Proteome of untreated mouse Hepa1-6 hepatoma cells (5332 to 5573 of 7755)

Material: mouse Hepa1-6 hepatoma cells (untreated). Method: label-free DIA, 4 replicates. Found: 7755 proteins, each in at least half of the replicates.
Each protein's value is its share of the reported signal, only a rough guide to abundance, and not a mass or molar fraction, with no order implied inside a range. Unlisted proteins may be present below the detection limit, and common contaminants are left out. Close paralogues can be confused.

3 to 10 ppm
Mitochondrial potassium channel ATP-binding subunit (Abcb8); Monoacylglycerol lipase ABHD2 (Abhd2); Disintegrin and metalloproteinase domain-containing protein 17 (Adam17); Uncharacterized aarF domain-containing protein kinase 5 (Adck5); Angiogenic factor with G patch and FHA domains 1 (Aggf1); Alpha-ketoglutarate-dependent dioxygenase alkB homolog 3 (Alkbh3); Protein AMN1 homolog (Amn1); Ankyrin repeat domain-containing protein 42 (Ankrd42); Annexin A10 (Anxa10); Amyloid beta precursor protein binding family B member 2 (Apbb2); Serine/threonine-protein kinase A-Raf (Araf); Rho GTPase-activating protein 19 (Arhgap19); ADP-ribosylation factor-like protein 6-interacting protein 6 (Arl6ip6); Beta-arrestin-1 (Arrb1); Ankyrin repeat and SOCS box protein 3 (Asb3); Serine/threonine-protein kinase ATR (Atr); Protein bicaudal C homolog 1 (Bicc1); Protein bicaudal D homolog 2 (Bicd2); Biogenesis of lysosome-related organelles complex 1 subunit 6 (Bloc1s6).
Bridge-like lipid transfer protein family member 3B (Bltp3b); Breast cancer type 2 susceptibility protein homolog (Brca2); Bromodomain-containing protein 8 (Brd8); Complement C1s-1 subcomponent (C1s2); C2 domain-containing protein 5 (C2cd5); Caspase-1 (Casp1); Caveolae-associated protein 3 (Cavin3); Coiled-coil and C2 domain-containing protein 1A (Cc2d1a); Coiled-coil domain-containing protein 174 (Ccdc174); Coiled-coil domain-containing protein 50 (Ccdc50); Thyroid transcription factor 1-associated protein 26 (Ccdc59); Coiled-coil domain-containing protein 9 (Ccdc9); Coiled-coil domain-containing protein 90B, mitochondrial (Ccdc90b); Cerebral cavernous malformations protein 2 homolog (Ccm2); Cyclin-D1-binding protein 1 (Ccndbp1); G1/S-specific cyclin-E1 (Ccne1); Cyclin-Y (Ccny); Macrosialin (Cd68); Codanin-1 (Cdan1).
Cell division cycle protein 20 homolog (Cdc20); Threonylcarbamoyladenosine tRNA methylthiotransferase (Cdkal1); Cyclin-dependent kinase inhibitor 1B (Cdkn1b); Protein CEBPZOS (Cebpzos); Cell surface hyaluronidase (Cemip2); Centrosomal protein of 85 kDa (Cep85); MICOS complex subunit Mic25 (Chchd6); Chromodomain-helicase-DNA-binding protein 8 (Chd8); CKLF-like MARVEL transmembrane domain-containing protein 6 (Cmtm6); Collagen alpha-1(XVIII) chain (Col18a1); Collagen alpha-2(IV) chain (Col4a2); Cytoplasmic polyadenylation element-binding protein 4 (Cpeb4); Casein kinase I isoform epsilon (Csnk1e); CUE domain-containing protein 2 (Cuedc2); Cysteine-rich and transmembrane domain-containing protein 1 (Cystm1); Uncharacterized protein C6orf47 homolog (D17h6s53e); Death domain-associated protein 6 (Daxx); Dehydrogenase/reductase SDR family member 7 (Dhrs7); Disks large homolog 3 (Dlg3).
ATP synthase subunit s, mitochondrial (Dmac2l); Dysbindin (Dtnbp1); Dual specificity protein phosphatase 4 (Dusp4); Decapping and exoribonuclease protein (Dxo); Transcription factor E2F4 (E2f4); Elongin-A (Eloa); Very long chain fatty acid elongase 7 (Elovl7); Bis(5'-adenosyl)-triphosphatase enpp4 (Enpp4); Ectonucleoside triphosphate diphosphohydrolase 2 (Entpd2); Protein eva-1 homolog B (Eva1b); Nuclease EXOG, mitochondrial (Exog); Protein FAM133B (Fam133b); Protein FAM3A (Fam3a); F-box/LRR-repeat protein 20 (Fbxl20); Acyl-coenzyme A diphosphatase FITM2 (Fitm2); FUN14 domain-containing protein 1 (Fundc1); Fizzy-related protein homolog (Fzr1); Grancalcin (Gca); GRIP and coiled-coil domain-containing protein 1 (Gcc1).
GTP cyclohydrolase 1 (Gch1); Glyoxalase domain-containing protein 5 (Glod5); Dihydroxyacetone phosphate acyltransferase (Gnpat); Protein GOLM2 (Golm2); G-protein coupled receptor 39 (Gpr39); Golgi pH regulator (Gpr89); Transcription initiation factor IIA subunit 2 (Gtf2a2); General transcription factor IIH subunit 3 (Gtf2h3); Glucoside xylosyltransferase 1 (Gxylt1); Interleukin-1 receptor-associated kinase 1 (Irak1); Interferon-stimulated 20 kDa exonuclease-like 2 (Isg20l2); Histone acetyltransferase KAT2A (Kat2a); E3 ubiquitin-protein ligase KCMF1 (Kcmf1); Kinesin-associated protein 3 (Kifap3); Kelch domain-containing protein 2 (Klhdc2); Histone-lysine N-methyltransferase 2D (Kmt2d); Small kinetochore-associated protein (Knstrn); KICSTOR complex protein kaptin (Kptn); KxDL motif-containing protein 1 (Kxd1).
Laminin subunit beta-1 (Lamb1); Serine/threonine-protein kinase LATS1 (Lats1); LIM domain-binding protein 1 (Ldb1); Serine/threonine-protein kinase LMTK2 (Lmtk2); Lysophospholipid acyltransferase LPCAT4 (Lpcat4); Phosphatidate phosphatase LPIN1 (Lpin1); Phosphatidate phosphatase LPIN3 (Lpin3); Low-density lipoprotein receptor-related protein 8 (Lrp8); Leucine-rich repeat-containing protein 41 (Lrrc41); Leucine-rich repeat-containing protein 57 (Lrrc57); Leucine zipper transcription factor-like protein 1 (Lztfl1); Leucine zipper putative tumor suppressor 2 (Lzts2); ADP-ribose glycohydrolase MACROD1 (Macrod1); Glycoprotein endo-alpha-1,2-mannosidase (Manea); N6-Methyl-AMP deaminase (Mapda); Acyl-coenzyme A thioesterase MBLAC2 (Mblac2); Membrane-bound acylglycerophosphatidylinositol O-acyltransferase MBOAT7 (Mboat7); Mediator of RNA polymerase II transcription subunit 29 (Med29); Mediator of RNA polymerase II transcription subunit 8 (Med8).
Protein N-lysine methyltransferase METTL21A (Mettl21A); Major facilitator superfamily domain-containing protein 8 (Mfsd8); Ubiquitin carboxyl-terminal hydrolase MINDY-3 (Mindy3); Malonyl-CoA decarboxylase, mitochondrial (Mlycd); Corrinoid adenosyltransferase MMAB (Mmab); MORC family CW-type zinc finger protein 4 (Morc4); DNA-3-methyladenine glycosylase (Mpg); M-phase phosphoprotein 8 (Mphosph8); Mitochondrial inner membrane protein Mpv17 (Mpv17); Large ribosomal subunit protein bL33m (Mrpl33); Large ribosomal subunit protein mL52 (Mrpl52); Metal-response element-binding transcription factor 2 (Mtf2); Methionyl-tRNA formyltransferase, mitochondrial (Mtfmt); Microtubule-associated tumor suppressor 1 homolog (Mtus1); Nucleus accumbens-associated protein 1 (Nacc1); Condensin-2 complex subunit H2 (Ncaph2); NADH dehydrogenase [ubiquinone] 1 alpha subcomplex subunit 11 (Ndufa11); NF-kappa-B inhibitor beta (Nfkbib); NHS-like protein 1 (Nhsl1).
NHS-like protein 3 (Nhsl3); Nucleolar MIF4G domain-containing protein 1 (Nom1); Pro-neuregulin-1, membrane-bound isoform (Nrg1); Cytosolic Fe-S cluster assembly factor NUBP1 (Nubp1); Nucleoredoxin (Nxn); 2'-5'-oligoadenylate synthase-like protein 1 (Oasl1); Inositol polyphosphate 5-phosphatase OCRL (Ocrl); Origin recognition complex subunit 5 (Orc5); OTU domain-containing protein 5 (Otud5); Protein-L-isoaspartate O-methyltransferase domain-containing protein 2 (Pcmtd2); PDZ and LIM domain protein 2 (Pdlim2); Pyruvate dehydrogenase phosphatase regulatory subunit, mitochondrial (Pdpr); PH-interacting protein (Phip); Cytoplasmic phosphatidylinositol transfer protein 1 (Pitpnc1); Lysosomal phospholipase A and acyltransferase (Pla2g15); Urokinase plasminogen activator surface receptor (Plaur); DNA-directed RNA polymerase I subunit RPA43 (Polr1f); DNA-directed RNA polymerase III subunit RPC2 (Polr3b); Ribonuclease P protein subunit p29 (Pop4).
Protein phosphatase 1L (Ppm1l); Prolyl endopeptidase-like (Prepl); Presenilin-1 (Psen1); Proteasome subunit beta type-10 (Psmb10); Pentatricopeptide repeat-containing protein 2, mitochondrial (Ptcd2); UPF0488 protein C8orf33 homolog (Q3U6N9); Mitochondrial protein C2orf69 homolog (Q9D9H8); Ras-related protein Rab-11A (Rab11a); Cell cycle checkpoint protein RAD1 (Rad1); Ras-related protein Rap-2c (Rap2c); RNA-binding protein 45 (Rbm45); RCC1 and BTB domain-containing protein 1 (Rcbtb1); Transcription factor RelB (Relb); Tumor necrosis factor receptor superfamily member 19L (Relt); Reticulophagy regulator 1 (Retreg1); Ras and Rab interactor 2 (Rin2); RNA ligase 1 (Rlig1); Ribonuclease H2 subunit B (Rnaseh2b); Ribonuclease H2 subunit C (Rnaseh2c).
E3 ubiquitin-protein ligase RNF187 (Rnf187); Ribonuclease P protein subunit p14 (Rpp14); Ribosomal protein S6 kinase beta-1 (Rps6kb1); Replication termination factor 2 (Rtf2); RING1 and YY1-binding protein (Rybp); Syndecan-1 (Sdc1); Signal peptidase complex catalytic subunit SEC11C (Sec11c); Protein Z-dependent protease inhibitor (Serpina10); N-lysine methyltransferase SETD6 (Setd6); Splicing factor, suppressor of white-apricot homolog (Sfswap); Sialate O-acetylesterase (Siae); Paired amphipathic helix protein Sin3b (Sin3b); Proton-coupled zinc antiporter SLC30A9, mitochondrial (Slc30a9); Metal cation symporter ZIP8 (Slc39a8); Choline transporter-like protein 2 (Slc44a2); Sodium/hydrogen exchanger 1 (Slc9a1); Essential MCU regulator, mitochondrial (Smdt1); Transcription factor SOX-9 (Sox9); Msx2-interacting protein (Spen).
Protein spinster homolog 1 (Spns1); Speckle-type POZ protein (Spop); Osteopontin (Spp1); SPRY domain-containing SOCS box protein 2 (Spsb2); Sterol regulatory element-binding protein 2 (Srebf2); Sulfiredoxin-1 (Srxn1); Beta-galactoside alpha-2,6-sialyltransferase 1 (St6gal1); AMSH-like protease (Stambpl1); Signal transducer and activator of transcription 5A (Stat5a); Serine/threonine-protein kinase 35 (Stk35); TRAF family member-associated NF-kappa-B activator (Tank); Transcription factor 7 (Tcf7); Tudor domain-containing protein 7 (Tdrd7); Telomeric repeat-binding factor 2 (Terf2); Thiamine-triphosphatase (Thtpa); Treslin (Ticrr); Complex I assembly factor TIMMDC1, mitochondrial (Timmdc1); Transmembrane and coiled-coil domain protein 3 (Tmcc3); E3 ubiquitin-protein ligase TM129 (Tmem129).
Transmembrane protein 242 (Tmem242); DGAT1/2-independent enzyme synthesizing storage lipids (Tmem68); Tumor necrosis factor receptor superfamily member 1A (Tnfrsf1a); Trafficking protein particle complex subunit 10 (Trappc10); Trafficking protein particle complex subunit 6B (Trappc6b); Zinc finger protein RFP (Trim27); Telomerase RNA component interacting RNase (Trir); tRNA (guanine(10)-N(2))-methyltransferase TRMT11 (Trmt11); Tetratricopeptide repeat protein 17 (Ttc17); Protein tweety homolog 3 (Ttyh3); tRNA wybutosine-synthesizing protein 5 (Tyw5); E3 ubiquitin-protein ligase E3D (Ube3d); Ufm1-specific protease 1 (Ufsp1); Ubiquinol-cytochrome c reductase complex assembly factor 6 (Uqcc6); Ubiquitin carboxyl-terminal hydrolase 22 (Usp22); Ubiquitin carboxyl-terminal hydrolase 33 (Usp33); Ubiquitin carboxyl-terminal hydrolase 45 (Usp45); Transcription cofactor vestigial-like protein 4 (Vgll4); Spermatogenesis-defective protein 39 homolog (Vipas39).
Serine/threonine-protein kinase VRK2 (Vrk2); Serine/threonine-protein kinase VRK3 (Vrk3); WD repeat-containing protein 37 (Wdr37); WD repeat-containing protein 62 (Wdr62); WAS/WASL-interacting protein family member 2 (Wipf2); NEDD4-like E3 ubiquitin-protein ligase WWP2 (Wwp2); DNA repair protein XRCC4 (Xrcc4); Protein YIF1A (Yif1a); Zinc finger and BTB domain-containing protein 7A (Zbtb7a); Zinc finger CCCH domain-containing protein 8 (Zc3h8); Zinc finger CCHC domain-containing protein 9 (Zcchc9); AN1-type zinc finger protein 1 (Zfand1); mRNA decay activator protein ZFP36L2 (Zfp36l2); Zinc finger FYVE domain-containing protein 1 (Zfyve1).